## Gallus gallus NRP2 (Neuropilin)

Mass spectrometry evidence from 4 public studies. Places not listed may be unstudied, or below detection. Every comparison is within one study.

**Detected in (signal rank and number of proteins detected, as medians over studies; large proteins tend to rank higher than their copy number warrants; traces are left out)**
brain — rank 1800 of 6300 (1 study)
bursa of Fabricius (Gallus gallus with Reticuloendotheliosis virus) — rank 3400 of 5600 (1 study)
midbrain — rank 4000 of 5800 (1 study)

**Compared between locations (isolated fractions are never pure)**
Gallus gallus embryo cells | migrasomes (collagen) vs cell body | 2.4x higher (n=3)